C-C motif chemokine 14 (CCL14) in Homo sapiens

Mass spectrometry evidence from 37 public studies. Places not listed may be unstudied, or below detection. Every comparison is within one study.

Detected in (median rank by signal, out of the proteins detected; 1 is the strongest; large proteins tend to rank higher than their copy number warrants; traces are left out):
blood serum | no. 210 of 480 (3 studies, 140 to 270)
nucleus pulposus | no. 350 of 830 (1 study)
NP/inner annulus fibrosus | no. 380 of 990 (1 study)
blood plasma | no. 420 of 930 (5 studies, 330 to 770)
aqueous humor | no. 430 of 940 (4 studies, 260 to 570)
inner annulus fibrosus | no. 480 of 970 (1 study)
cerebrospinal fluid | no. 480 of 910 (8 studies, middle half 440 to 600)
amniotic fluid | no. 840 of 1700 (2 studies, 550 to 1100)
bronchoalveolar lavage fluid | no. 970 of 2000 (1 study)
surgical drain fluid | no. 970 of 1700 (1 study)
outer annulus fibrosus | no. 930 of 1500 (1 study)
drain fluid | no. 1000 of 1500 (1 study)
aortic valve | no. 2500 of 3800 (1 study)
endothelial colony forming cells | no. 4100 of 8300 (1 study)
blood outgrowth endothelial cells | no. 4600 of 8300 (1 study)
aortic endothelial cells | no. 5300 of 8600 (1 study)
cardiac endothelial cells | no. 5700 of 8400 (1 study)
lung endothelial cells | no. 5900 of 8500 (1 study)

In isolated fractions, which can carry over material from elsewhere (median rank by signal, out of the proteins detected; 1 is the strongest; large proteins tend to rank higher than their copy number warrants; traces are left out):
blood plasma, perchloric acid-soluble fraction | no. 72 of 660 (1 study)
aorta, heparin cation exchange peak | no. 260 of 1900 (1 study)
blood plasma, depleted of abundant proteins | no. 210 of 1100 (7 studies, 100 to 410)

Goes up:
CKD stage 5 vs healthy controls [urine of adult people]: 11-fold (n=6)
CKD stage 5 vs CKD stage 1 [urine of adult people]: 14-fold (n=9)

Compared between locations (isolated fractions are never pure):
heparin cation exchange peak vs protein extract [guanidine-HCl extracts of thoracic aortic aneurysm tissue from patients]: 34-fold higher (n=4)
extracellular vesicles vs input CSF [Homo sapiens cerebrospinal fluid]: quantified only in input CSF (n=2, technical repeats)